Title: GLYMA_14G189400 (Fructose-bisphosphate aldolase) in Glycine max

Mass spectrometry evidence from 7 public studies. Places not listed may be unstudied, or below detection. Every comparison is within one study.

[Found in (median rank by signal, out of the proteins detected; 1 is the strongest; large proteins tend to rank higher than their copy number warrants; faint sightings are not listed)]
  radicle; no. 13 of 3100 (1 study)
  root; no. 34 of 5500 (1 study)
  leaf; no. 150 of 1800 (3 studies, 140 to 280)
  soy milk; no. 100 of 160 (1 study)
  leaf (Glycine max with Tetranychus urticae); no. 380 of 840 (1 study)

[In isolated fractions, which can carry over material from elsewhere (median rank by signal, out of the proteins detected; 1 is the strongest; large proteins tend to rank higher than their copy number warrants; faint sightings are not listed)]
  seed, protein isolate; no. 54 of 220 (1 study)